== Metabolic enzymes in H-RAS G12V-transformed versus immortalized human TIG-3 fibroblasts (panel 2) ==

Human TIG-3 fibroblasts immortalized with hTERT and SV40 large and small T antigens were transformed with H-RAS G12V, a constitutively active RAS mutant that continuously signals through MAPK and PI3K pathways. Metabolic enzymes were quantified by targeted MRM with heavy recombinant protein standards and compared with the immortalized parent line.

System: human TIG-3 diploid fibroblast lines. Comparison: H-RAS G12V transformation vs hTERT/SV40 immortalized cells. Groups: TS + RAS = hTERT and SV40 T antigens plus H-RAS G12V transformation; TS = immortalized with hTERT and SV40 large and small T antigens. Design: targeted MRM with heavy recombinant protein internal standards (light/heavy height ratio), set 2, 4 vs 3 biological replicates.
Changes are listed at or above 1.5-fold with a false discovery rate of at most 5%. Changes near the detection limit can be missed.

Of 30 proteins compared, 3 were higher and 3 lower in “TS + RAS” than in “TS”.

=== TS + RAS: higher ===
gene	description	fold	same_direction_in
PYCRL	pyrroline-5-carboxylate reductase-like	2.4×	4/4
SPR	Sepiapterin reductase	1.6×	4/4
UQCRC1	Cytochrome b-c1 complex subunit 1, mitochondrial	1.5×	4/4

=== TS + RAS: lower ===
symbol	description	fold	same_direction_in
NAGK	N-acetyl-D-glucosamine kinase	2.3×	4/4
BLVRA	Biliverdin reductase A	2.3×	4/4
BCAT2	Branched-chain-amino-acid aminotransferase, mitochondrial	1.5×	4/4

PYCRL, which reduces pyrroline-5-carboxylate to proline, shows the largest increase, alongside sepiapterin reductase and the respiratory complex III subunit UQCRC1. NAGK and biliverdin reductase A are among those that fall. This is a small targeted panel of a few dozen enzymes, not a proteome-wide survey.